## PA14_41070, Methyltransf_11 domain-containing protein in Pseudomonas aeruginosa

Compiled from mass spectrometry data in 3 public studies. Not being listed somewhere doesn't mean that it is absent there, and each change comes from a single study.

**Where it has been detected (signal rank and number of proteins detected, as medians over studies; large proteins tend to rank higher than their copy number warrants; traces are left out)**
  cultured cells [rank 2100 of 3500 (2 studies, 1500 to 2700)]

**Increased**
  10 µM calprotectin vs untreated, in Pseudomonas aeruginosa PA14 cells grown in metal-replete chemically defined medium: 1.6-fold (n=5)

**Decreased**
  nutrient-replete growth vs 48 h nitrogen starvation, in Pseudomonas aeruginosa UCBPP-PA14 cells in MOPS minimal medium: 2.2-fold (n=4)